Rattus norvegicus Dickkopf like acrosomal protein 1 (Dkkl1) [D4A444]

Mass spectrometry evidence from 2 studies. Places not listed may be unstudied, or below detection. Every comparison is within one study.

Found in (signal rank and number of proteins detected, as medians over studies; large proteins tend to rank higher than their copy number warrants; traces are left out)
- spermatids [#980 of 4200 (1 study)]
- spermatocytes [#1300 of 4300 (1 study)]
- testis [#1800 of 5600 (1 study)]

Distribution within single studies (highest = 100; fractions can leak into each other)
- testis 100

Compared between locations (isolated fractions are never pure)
- Rattus norvegicus | testis vs kidney | quantified only in testis (n=4)